== Rattus norvegicus Prkra – Interferon-inducible double-stranded RNA-dependent protein kinase activator A ==

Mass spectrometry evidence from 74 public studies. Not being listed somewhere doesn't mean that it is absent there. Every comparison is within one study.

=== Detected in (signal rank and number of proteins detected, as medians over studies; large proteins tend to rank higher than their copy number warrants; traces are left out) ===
R28 cells	#530 of 4200 (1 study)
cultured neuronal cells	#710 of 6300 (1 study)
Sertoli cells	#620 of 4400 (1 study)
heart primordium	#840 of 7200 (1 study)
primitive heart tube	#1000 of 7100 (1 study)
cortical neurons	#930 of 4700 (1 study)
PC12 cells	#830 of 3600 (3 studies, 660 to 1600)
testis	#900 of 3000 (4 studies, 830 to 1200)
ovary	#820 of 2400 (1 study)
cardiac fibroblasts	#900 of 2800 (1 study)
INS-1E cells	#1400 of 6300 (2 studies, 1400 to 1500)
oligodendrocyte precursor cells	#1100 of 3400 (1 study)
kidney tubules	#1500 of 5900 (1 study)
astrocytes	#1200 of 3700 (1 study)
cerebellar white matter	#1500 of 4900 (1 study)
spinal cord	#1600 of 5500 (4 studies, 560 to 2100)
thymus	#1400 of 3800 (1 study)
INS-1 cells	#1600 of 5000 (1 study)
lateral septum	#1400 of 3800 (1 study)
RCS cells	#1300 of 3400 (1 study)
kidney	#1500 of 4000 (6 studies, 1200 to 2000)
cardiomyocytes	#1400 of 3500 (4 studies, 910 to 2200)
cerebellum molecular layer	#1700 of 5100 (1 study)
medial amygdala	#1700 of 4500 (1 study)
glomerulus	#2000 of 6200 (1 study)
cochlea	#1200 of 2000 (1 study)
cardiomyocyte-neuron co-culture	#1400 of 2500 (1 study)
trigeminal ganglion	#2000 of 4800 (1 study)
left ventricle	#2100 of 5400 (1 study)
spleen	#1500 of 2600 (1 study)
spermatocytes	#1900 of 4300 (1 study)
frontal cortex	#2200 of 5800 (2 studies, 2000 to 2400)
heart	#1900 of 4300 (8 studies, middle half 1400 to 2100)
atrial cardiomyocytes	#1900 of 4400 (1 study)
NR8383 cells	#2400 of 6000 (1 study)
INS-1 832/13 cells	#1800 of 3200 (1 study)
medial prefrontal cortex	#2100 of 4500 (1 study)
spermatids	#2100 of 4200 (1 study)
submandibular gland	#2200 of 4700 (1 study)
lung	#2300 of 5100 (3 studies, 1700 to 3500)
neurointermediate lobe of pituitary	#2800 of 7400 (2 studies, 2300 to 3300)
right ventricle	#2400 of 5300 (1 study)
hippocampus	#2400 of 5200 (6 studies, 1400 to 2900)
right atrium	#2500 of 5700 (1 study)
brain	#2000 of 3600 (4 studies, 1300 to 2600)
liver	#2200 of 3900 (4 studies, 1600 to 3500)
bone marrow mesenchymal stromal cells	#3000 of 7300 (1 study)
left atrium	#2800 of 5600 (1 study)
cerebral cortex	#2300 of 3900 (1 study)
nucleus accumbens	#3100 of 5900 (2 studies, 3000 to 3100)

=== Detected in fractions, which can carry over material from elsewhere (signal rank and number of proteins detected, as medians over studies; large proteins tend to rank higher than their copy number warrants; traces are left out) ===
liver, microsomes	#670 of 5400 (1 study)
INS-1E cells, nucleus	#1200 of 9300 (1 study)
INS-1E cells, membranes	#1200 of 9300 (1 study)
brain, synaptic vesicles	#810 of 3200 (1 study)
INS-1E cells, cytoplasm	#1600 of 6800 (1 study)
frontal cortex, synaptosomes	#2000 of 6700 (1 study)

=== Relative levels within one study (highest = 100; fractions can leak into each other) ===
testis 100, kidney 44, spleen 30, heart 23, down to liver 17
testis 100, kidney 45, lung 23, skeletal muscle 11
tumor cell spheroids 100, angiotumoroids 53, microvascular fragment spheroids 41

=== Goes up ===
3 days of differentiation vs undifferentiated myoblasts [membrane-enriched fraction of rat L6 myoblast cell line differentiated into myotubes]: 1.5-fold (n=3)
7-day myotubes vs undifferentiated myoblasts [membrane-enriched fraction of rat L6 myoblast cell line differentiated into myotubes]: 1.7-fold (n=3)

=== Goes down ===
angiotumoroid (tumor cells plus microvascular fragments) vs tumor cell spheroid [angiotumoroids of primary rat breast tumor cells co-cultured with adipose-derived microvascular fragments in low-attachment culture vs spheroids of primary rat breast tumor cells grown in low-attachment culture]: 1.8-fold (n=4)

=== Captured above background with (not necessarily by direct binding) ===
PDE3A1-mCherry pull-down vs mCherry alone [RFP-Trap pull-downs from neonatal rat ventricular myocytes]: quantified only in PDE3A1 bait (n=3)

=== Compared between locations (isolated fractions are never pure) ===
cardiac fibroblasts vs cardiomyocytes [Rattus norvegicus]: 1.7-fold higher (n=3)
nucleus vs total lysate [Rattus norvegicus INS-1E cells]: 1.6-fold higher (n=3)
kidney vs lung [Rattus norvegicus]: 2.1-fold higher (n=8, technical repeats)
lung vs kidney [Rattus norvegicus]: 2-fold lower (n=4)
leg muscle vs kidney [Rattus norvegicus]: 3.7-fold lower (n=4)
testis vs liver, both fresh frozen [Rattus norvegicus]: 9.9-fold higher (n=4)
testis vs kidney [Rattus norvegicus]: 2.3-fold higher (n=4)